Title: Mitochondrial-processing peptidase subunit alpha (PMPCA) in Homo sapiens (entries 1 to 234 of 939)

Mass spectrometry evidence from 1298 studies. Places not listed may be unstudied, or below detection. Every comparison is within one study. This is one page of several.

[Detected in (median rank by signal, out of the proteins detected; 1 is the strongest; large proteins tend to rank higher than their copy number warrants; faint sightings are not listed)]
- KYSE-270 cells	rank 220 of 8300 (1 study)
- OV231 cells	rank 390 of 7200 (1 study)
- induced hepatocytes	rank 360 of 5900 (1 study)
- RH36 cells	rank 390 of 4300 (1 study)
- Huh7 cells (Homo sapiens with MERS coronavirus)	rank 510 of 6900 (1 study)
- LS180 cells	rank 640 of 11000 (1 study)
- Flp-In T-REx 293 cells	rank 600 of 8300 (1 study)
- PEO1 cells	rank 530 of 6300 (1 study)
- MCF7 and T47D cells	rank 580 of 7400 (1 study)
- VM-Cub-1 cells	rank 330 of 2400 (1 study)
- HBLAK cells	rank 340 of 2400 (1 study)
- myospheres	rank 350 of 2500 (1 study)
- PLB-985 cells	rank 550 of 5900 (1 study)
- N/TERT-1 keratinocytes	rank 600 of 6900 (1 study)
- OV81.2 cells	rank 610 of 7200 (1 study)
- T24 cells	rank 560 of 5700 (3 studies, 550 to 1400)
- Hep3B2.1-7 cells	rank 600 of 6600 (1 study)
- SU.86.86 cells	rank 660 of 7900 (1 study)
- RKO cells	rank 540 of 5200 (9 studies, middle half 490 to 680)
- Huh7 xenograft tumor (Homo sapiens with Mus musculus)	rank 500 of 4400 (1 study)
- MEL202 R625G-DEG cells	rank 680 of 7900 (1 study)
- pancreatic cancer cells	rank 630 of 6300 (3 studies, 320 to 1500)
- UPMM3 cells	rank 450 of 3200 (1 study)
- proximal tubular epithelial cells	rank 640 of 6400 (1 study)
- right ventricle myocardium	rank 420 of 2600 (1 study)
- patient-derived tumoroids	rank 680 of 6600 (1 study)
- MEG-01 cells	rank 740 of 7300 (2 studies, 410 to 1100)
- limbal epithelial stem cells	rank 560 of 4100 (1 study)
- LGG275 astrocytoma cells	rank 640 of 5300 (1 study)
- urothelial tumor cells	rank 540 of 3700 (1 study)
- acute myeloid leukemia cells	rank 590 of 4300 (1 study)
- urothelial cells (Homo sapiens with BK polyomavirus)	rank 790 of 7500 (1 study)
- OMM2.3 cells	rank 530 of 3300 (1 study)
- H1975 cells	rank 510 of 3000 (1 study)
- H460 cells	rank 640 of 4800 (2 studies, 510 to 770)
- OSU-CLL cells	rank 270 of 840 (1 study)
- urothelial cells	rank 810 of 7500 (1 study)
- SW1463 cells	rank 870 of 8600 (1 study)
- NCI-H23 cells	rank 690 of 5400 (2 studies, 410 to 970)
- renal proximal tubular epithelial cells	rank 820 of 7500 (1 study)
- UPMM2 cells	rank 520 of 3000 (1 study)
- 1321N1 cells	rank 980 of 11000 (1 study)
- cultured cancer cells	rank 860 of 8300 (1 study)
- iPSC-derived cardiac cells	rank 780 of 6800 (1 study)
- lymphoma cell lines	rank 910 of 9100 (1 study)
- TEX cells	rank 790 of 6800 (1 study)
- SIG-M5 cells	rank 730 of 5800 (1 study)
- cultured breast cell line	rank 800 of 6900 (1 study)
- renal proximal tubular epithelial cells (Homo sapiens with BK polyomavirus)	rank 850 of 7500 (1 study)
- Merkel cell carcinoma xenograft tumor (Homo sapiens with Mus musculus)	rank 1000 of 11000 (1 study)
- Expi293F cells	rank 580 of 3400 (1 study)
- MDA-MB-435 cells	rank 450 of 2000 (1 study)
- urothelial tumoroids	rank 620 of 3800 (1 study)
- OVCAR-3 cells	rank 940 of 8700 (2 studies, 330 to 1600)
- T2 cells	rank 700 of 4700 (1 study)
- OVCAR-8 cells	rank 800 of 6000 (3 studies, 640 to 1100)
- valve interstitial cells	rank 890 of 7600 (1 study)
- granulosa cells	rank 650 of 4000 (4 studies, 380 to 1400)
- 1BR3-hTERT cells	rank 890 of 7400 (1 study)
- RD cells	rank 920 of 7700 (2 studies, 440 to 1400)
- 293T cells (Homo sapiens with Severe acute respiratory syndrome coronavirus 2)	rank 910 of 7600 (1 study)
- bladder cancer cell lines	rank 730 of 4900 (1 study)
- cervical squamous cell carcinoma cells	rank 830 of 6300 (1 study)
- KG-1 cells	rank 810 of 6000 (1 study)
- left ventricle	rank 740 of 5000 (5 studies, 640 to 1300)
- VCaP cells	rank 830 of 6300 (2 studies, 700 to 960)
- C3A cells	rank 620 of 3400 (1 study)
- gastric cancer cell lines	rank 920 of 7500 (1 study)
- MM6 cells	rank 820 of 5900 (1 study)
- SK-MEL-28 cells	rank 900 of 7000 (2 studies, 890 to 910)
- HSMM-C3 cells	rank 700 of 4100 (1 study)
- iPSC-derived neuronal cells	rank 950 of 7600 (1 study)
- Huh7 cells (Homo sapiens with SARS coronavirus)	rank 880 of 6500 (1 study)
- pericytes	rank 880 of 6500 (1 study)
- iPSC-derived myoblasts	rank 830 of 5700 (1 study)
- Mono-Mac-6 cells	rank 860 of 6000 (1 study)
- right atrium	rank 800 of 5200 (2 studies, 750 to 860)
- IMR-90 cells	rank 960 of 7500 (1 study)
- bone marrow mesenchymal stem cells	rank 700 of 4000 (3 studies, 430 to 1300)
- glioblastoma primary cells	rank 630 of 3200 (1 study)
- UT-7 cells	rank 860 of 5900 (1 study)
- cancer cell lines	rank 930 of 6900 (2 studies, 450 to 1400)
- prostate cancer organoids	rank 940 of 7100 (1 study)
- 1411H cells	rank 510 of 2100 (1 study)
- internal thoracic artery endothelial cells	rank 620 of 3000 (1 study)
- iPSC-derived cardiomyocytes	rank 880 of 6000 (7 studies, 620 to 1700)
- intestine	rank 580 of 2600 (1 study)
- white matter	rank 950 of 6900 (1 study)
- RC-K8 cells	rank 1000 of 7800 (1 study)
- PSN1 cells	rank 1100 of 8900 (1 study)
- HL-60 cells	rank 860 of 5500 (4 studies, 440 to 1600)
- HepG2 cells	rank 890 of 5800 (21 studies, middle half 690 to 1000)
- lung adenocarcinoma cells	rank 980 of 7100 (2 studies, 650 to 1300)
- Huh7 cells	rank 960 of 6900 (13 studies, middle half 740 to 1200)
- OECM-1 cells	rank 960 of 6700 (1 study)
- MKL-1 cells (Homo sapiens with Merkel cell polyomavirus)	rank 740 of 3900 (1 study)
- stem cell-derived cerebral organoids	rank 880 of 5600 (1 study)
- QBI-293 cells	rank 980 of 7000 (1 study)
- SCaBER cells	rank 870 of 5400 (1 study)
- BT-474 cells	rank 900 of 5800 (4 studies, 700 to 1300)
- kidney tubular epithelial cells	rank 1100 of 9200 (1 study)
- EOL-1 cells	rank 910 of 5900 (1 study)
- K029A cells	rank 960 of 6600 (1 study)
- tumor pericytes	rank 890 of 5600 (1 study)
- LNCaP AI cells	rank 980 of 6700 (1 study)
- 143B cells	rank 810 of 4500 (1 study)
- anterior lens capsule	rank 890 of 5500 (1 study)
- Kasumi-1 cells	rank 800 of 4500 (3 studies, 740 to 1800)
- left atrium	rank 870 of 5300 (1 study)
- SNU-423 cells	rank 980 of 6600 (1 study)
- T-REx-293 cells	rank 1000 of 7100 (2 studies, 900 to 1100)
- GSC456 glioblastoma stem cells	rank 1000 of 7000 (1 study)
- nasal mucosa	rank 760 of 4000 (1 study)
- A549 cells (Homo sapiens with Human adenovirus C serotype 5)	rank 910 of 5600 (1 study)
- HEK293 cells	rank 930 of 5700 (50 studies, middle half 770 to 1300)
- iPSC-derived astrocytes	rank 1000 of 6800 (4 studies, 600 to 1900)
- HEL92.1.7 cells	rank 940 of 5800 (1 study)
- GP2d cells	rank 970 of 6200 (1 study)
- CD4+ T cells	rank 1100 of 7700 (3 studies, 740 to 2200)
- 22Rv1 cells	rank 880 of 5100 (9 studies, middle half 700 to 970)
- Huh7 cells (Homo sapiens with Severe acute respiratory syndrome coronavirus 2)	rank 950 of 5900 (2 studies, 770 to 1100)
- KMS-34 cells	rank 850 of 4700 (1 study)
- mammary epithelial and breast cancer cell lines	rank 820 of 4300 (1 study)
- TT cells	rank 1100 of 8100 (1 study)
- LM3 cells	rank 910 of 5300 (1 study)
- SK-N-SH cells	rank 720 of 3300 (1 study)
- astrocytes (Homo sapiens with Human immunodeficiency virus 1 with Severe acute respiratory syndrome coronavirus 2)	rank 940 of 5600 (1 study)
- NB4 cells	rank 880 of 4900 (2 studies, 770 to 1000)
- HEK293A cells	rank 830 of 4400 (1 study)
- MIA PaCa-2 cells	rank 910 of 5200 (12 studies, middle half 760 to 1000)
- HFFF2 cells (Homo sapiens with Human betaherpesvirus 5)	rank 1000 of 6800 (1 study)
- osteosarcoma cells	rank 1100 of 7100 (1 study)
- SKM-1 cells	rank 990 of 6000 (1 study)
- K562 cells	rank 1000 of 6100 (21 studies, middle half 780 to 1100)
- skin-derived mast cells	rank 820 of 4100 (1 study)
- GAMG cells	rank 1100 of 7000 (2 studies, 840 to 1300)
- SD-1 cells	rank 980 of 5700 (1 study)
- OCI-AML5 cells	rank 990 of 5900 (1 study)
- RPMI-8226 cells	rank 900 of 4900 (3 studies, 330 to 900)
- U1 cells (Homo sapiens with Human immunodeficiency virus 1)	rank 1000 of 6400 (1 study)
- left ventricle myocardium	rank 680 of 2700 (2 studies, 390 to 970)
- SaOS-2 cells	rank 1100 of 7000 (1 study)
- KM12L4a cells	rank 990 of 5600 (1 study)
- 293T cells	rank 960 of 5400 (2 studies, 890 to 1000)
- MelJuSo cells	rank 930 of 5000 (2 studies, 810 to 1100)
- 92-1 cells	rank 710 of 2900 (1 study)
- LS1034 cells	rank 1200 of 7900 (1 study)
- ME-1 cells	rank 1000 of 5800 (1 study)
- SET-2 cells	rank 1000 of 5900 (1 study)
- KBM-7 cells	rank 1100 of 7500 (1 study)
- giant cell tumor of bone cells	rank 1100 of 7000 (1 study)
- COR-L24 cells	rank 1200 of 8500 (1 study)
- hepatic progenitor cells	rank 770 of 3400 (1 study)
- glioblastoma cells	rank 1100 of 6400 (5 studies, 930 to 3000)
- Ewing sarcoma xenograft tumors (Homo sapiens with Mus musculus)	rank 990 of 5600 (1 study)
- THP-1 cells (Homo sapiens with Semliki Forest virus)	rank 930 of 4900 (1 study)
- mobilized peripheral blood CD34+ cells	rank 1200 of 8300 (1 study)
- SiHa cells (Homo sapiens with Human papillomavirus type 16)	rank 830 of 3900 (1 study)
- lymphoblastoid cells	rank 800 of 3600 (2 studies, 690 to 910)
- Mast97 cells	rank 1200 of 8700 (1 study)
- umbilical vein endothelial cells	rank 980 of 5400 (5 studies, 520 to 1600)
- PL-21 cells	rank 1000 of 5700 (1 study)
- NB1 cells	rank 1200 of 8300 (2 studies, 870 to 1600)
- Ewing sarcoma cells	rank 1100 of 7300 (1 study)
- HCC827 cells	rank 900 of 4500 (2 studies, 530 to 1300)
- ML-2 cells	rank 1000 of 5800 (1 study)
- HepAD38 cells	rank 900 of 4400 (1 study)
- OCI-AML2 cells	rank 1100 of 6100 (1 study)
- HD-MB03 cells	rank 890 of 4300 (2 studies, 630 to 1200)
- SK-BR-3 cells	rank 1000 of 5600 (3 studies, 990 to 3700)
- D283 Med cells	rank 1300 of 9600 (1 study)
- SK-N-BE(2)-C cells	rank 940 of 4700 (1 study)
- H1792 cells	rank 740 of 2900 (1 study)
- interventricular septum	rank 1000 of 5400 (1 study)
- naive pluripotent stem cells	rank 900 of 4300 (1 study)
- KCNR cells	rank 1300 of 8700 (1 study)
- adrenal gland	rank 1100 of 6300 (3 studies, 610 to 1300)
- BLM cells	rank 1200 of 7700 (1 study)
- cardiac organoids	rank 1000 of 5200 (2 studies, 810 to 1200)
- LUHMES cells	rank 950 of 4700 (2 studies, 870 to 1000)
- H4 neuroglioma cells	rank 820 of 3500 (1 study)
- pericytes (Homo sapiens with Human immunodeficiency virus 1 with Severe acute respiratory syndrome coronavirus 2)	rank 1100 of 6500 (1 study)
- prostate cancer cells	rank 940 of 4500 (4 studies, 550 to 1500)
- astrocytes (Homo sapiens with Severe acute respiratory syndrome coronavirus 2)	rank 1000 of 5600 (1 study)
- SK-MEL-2 cells	rank 1100 of 6600 (1 study)
- NCI-H1975 cells	rank 1000 of 5500 (2 studies, 1000 to 1100)
- pancreatic neuroendocrine neoplasm	rank 1200 of 7000 (1 study)
- kidney tubulointerstitium	rank 1200 of 6800 (1 study)
- SF188 cells	rank 740 of 2800 (1 study)
- NCI-H929 cells	rank 1300 of 8500 (1 study)
- neural stem cells	rank 1300 of 8400 (2 studies, 930 to 1700)
- hepatocyte-like cells	rank 810 of 3300 (1 study)
- Caco-2 cells (Homo sapiens with Severe acute respiratory syndrome coronavirus 2)	rank 1000 of 5100 (4 studies, 640 to 1300)
- pancreatic stellate cells	rank 750 of 2800 (2 studies, 580 to 920)
- DAOY cells	rank 1100 of 5900 (2 studies, 480 to 1700)
- AML cells	rank 1100 of 5800 (4 studies, 540 to 1500)
- pericytes (Homo sapiens with Severe acute respiratory syndrome coronavirus 2)	rank 1200 of 6500 (1 study)
- iPSC-derived neural cells	rank 1300 of 8300 (1 study)
- WaGa cells (Homo sapiens with Merkel cell polyomavirus)	rank 930 of 4200 (1 study)
- SW1710 cells	rank 720 of 2500 (1 study)
- MAST109 cells	rank 1300 of 8700 (1 study)
- JeKo-1 cells	rank 1100 of 5500 (1 study)
- HAP1 cells	rank 1200 of 7000 (12 studies, middle half 820 to 1500)
- embryonic stem cells	rank 1200 of 7100 (6 studies, 980 to 2300)
- bronchoalveolar lavage fluid	rank 980 of 4600 (1 study)
- A549-ACE2 cells (Homo sapiens with Severe acute respiratory syndrome coronavirus 2)	rank 1100 of 5700 (3 studies, 1100 to 1700)
- lentoid bodies	rank 1400 of 8700 (1 study)
- organotypic epidermis	rank 1200 of 6700 (1 study)
- occipital artery	rank 940 of 4200 (1 study)
- induced pluripotent stem cells	rank 1200 of 7000 (20 studies, middle half 1000 to 1500)
- NALM-6 cells	rank 1300 of 8100 (1 study)
- skin tumor	rank 1200 of 6500 (1 study)
- choroid plexus organoids	rank 1200 of 6300 (1 study)
- A549-ACE2 cells	rank 1100 of 5700 (3 studies, 990 to 1800)
- liver spheroids	rank 890 of 3700 (2 studies, 870 to 910)
- RS4;11 cells	rank 1100 of 5800 (1 study)
- BE(2)-C cells	rank 1100 of 5400 (2 studies, 580 to 1600)
- JJN-3 cells	rank 1400 of 8400 (1 study)
- SK-N-SH cells (Homo sapiens with Japanese encephalitis virus)	rank 840 of 3200 (1 study)
- SK-N-SH cells (Homo sapiens with West Nile virus)	rank 840 of 3200 (1 study)
- hTERT RPE-1 cells	rank 1300 of 7100 (3 studies, 1200 to 2700)
- HEK293 Flp-In cells	rank 1400 of 8400 (1 study)
- EA.hy926 cells	rank 1300 of 7900 (2 studies, 1200 to 1500)
- SEM cells	rank 1300 of 8100 (1 study)
- iPSC-derived dopaminergic neurons	rank 1400 of 8800 (1 study)
- endothelial cells	rank 980 of 4300 (1 study)
- Jurkat cells	rank 1200 of 5900 (18 studies, middle half 1100 to 1400)
- PANC-1 and stellate cell co-culture	rank 680 of 2000 (1 study)
- KG-1a cells	rank 1200 of 6000 (1 study)
- dermal microvascular endothelial cells	rank 1200 of 6700 (2 studies, 1200 to 1300)
- BT-549 cells	rank 1200 of 5900 (4 studies, 600 to 1700)
- UM-UC-3 cells	rank 980 of 4100 (2 studies, 700 to 1300)
- T47D cells	rank 1000 of 4300 (8 studies, middle half 840 to 1100)
- myocardium	rank 810 of 2800 (1 study)